Arabidopsis thaliana At1g06550 (3-hydroxyisobutyryl-CoA hydrolase-like protein 5)

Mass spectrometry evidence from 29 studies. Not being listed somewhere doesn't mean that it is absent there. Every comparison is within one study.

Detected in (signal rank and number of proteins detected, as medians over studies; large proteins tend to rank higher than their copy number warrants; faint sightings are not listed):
- root: rank 1000 of 5700 (6 studies, 530 to 1900)
- cultured cells: rank 1700 of 4700 (2 studies, 1500 to 1900)
- seedling: rank 1800 of 4900 (11 studies, middle half 1200 to 2100)
- whole plant: rank 1900 of 4900 (3 studies, 1500 to 2000)
- seed: rank 2700 of 7800 (1 study)
- shoot: rank 2200 of 5200 (4 studies, 810 to 3000)
- leaf: rank 2000 of 3800 (2 studies, 1700 to 2300)
- rosette: rank 2200 of 4000 (2 studies, 1200 to 3200)

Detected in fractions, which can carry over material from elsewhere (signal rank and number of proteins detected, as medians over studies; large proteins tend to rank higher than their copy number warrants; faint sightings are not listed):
- hypocotyl, cytosol: rank 660 of 2900 (1 study)

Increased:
- roots of 14-day-old Arabidopsis thaliana seedlings grown on MS Gelzan plates | proUBQ10::sfGFP-MfnG (OMY-producing) vs wild type | 1.7× (n=3)
- seeds of Arabidopsis thaliana accession Cvi-0 | imbibed (48 h) vs after-ripened seeds, monosomal fraction | 1.7× (n=3)
- seeds of Arabidopsis thaliana accession Cvi-0 vs seeds of Arabidopsis thaliana accession Col-0 | Cvi-0 vs Col-0, imbibed seeds, monosomal fraction | 6.1× (n=3)
- seeds of Arabidopsis thaliana accession Cvi-0 vs seeds of Arabidopsis thaliana accession Col-0 | Cvi-0 vs Col-0, imbibed seeds, polysomal fraction | 7.5× (n=3)
- whole seedlings of Arabidopsis thaliana Col-0 grown 3 days in the dark | 24 h white light vs 0 h (etiolated) | 1.6× (n=3)
- whole seedlings of Arabidopsis thaliana Col-0 grown 3 days in the dark | 48 h white light vs 0 h (etiolated) | 2.2× (n=3)
- whole seedlings of Arabidopsis thaliana Col-0 grown 3 days in the dark | 72 h white light vs 0 h (etiolated) | 3.3× (n=3)
- whole seedlings of Arabidopsis thaliana Col-0 grown 3 days in the dark | 96 h white light vs 0 h (etiolated) | 2.1× (n=3)
- 3-day-old Arabidopsis thaliana seedlings | heterozygous uS10c deletion vs wild type | 2.4× (n=3)
- 3-day-old Arabidopsis thaliana seedlings | bpg2 mutant with heterozygous uS10c deletion vs wild type | 3× (n=3)
- 6-day-old Arabidopsis thaliana gun1-102 mutant seedlings | lincomycin vs untreated, in gun1-102 mutant | 1.7× (n=3)
- shoots of 14-day-old Arabidopsis thaliana seedlings grown on MS Gelzan plates | proUBQ10::sfGFP-MfnG (OMY-producing) vs wild type | 1.6× (n=3)
- Arabidopsis thaliana Col-0 plants | nitrogen starvation vs control with nitrogen | 2.5× (n=4)
- Arabidopsis thaliana plants | nitrogen starvation vs control with nitrogen, in atg5 knockout | 2.1× (n=4)
- Arabidopsis thaliana plants | nitrogen starvation vs control with nitrogen, in atg7 knockout | 2.5× (n=4)
- Arabidopsis thaliana plants | nitrogen starvation vs control with nitrogen, in atg8 nine-gene mutant | 2.1× (n=4)